Title: Zinc finger protein 2 (Tc00.1047053509231.39), Trypanosoma cruzi

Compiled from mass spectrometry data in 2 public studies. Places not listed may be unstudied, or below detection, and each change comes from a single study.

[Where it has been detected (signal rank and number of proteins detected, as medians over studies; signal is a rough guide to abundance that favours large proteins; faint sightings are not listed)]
- cultured cells (Trypanosoma cruzi with Rattus norvegicus) | #1900 of 3100 (1 study)
- epimastigotes | #3000 of 7500 (1 study)
- cultured cells | #2200 of 3300 (1 study)

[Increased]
- amastigotes vs epimastigotes [Trypanosoma cruzi Sylvio X10 amastigotes purified from infected H9-C2 cardiomyocyte cultures vs Trypanosoma cruzi Sylvio X10 epimastigotes from axenic culture]: 3.7× (n=4)
- cell-derived trypomastigotes vs epimastigotes [Trypanosoma cruzi Sylvio X10 cell culture-derived trypomastigotes from infected H9-C2 cardiomyocyte cultures vs Trypanosoma cruzi Sylvio X10 epimastigotes from axenic culture]: 3.3× (n=4)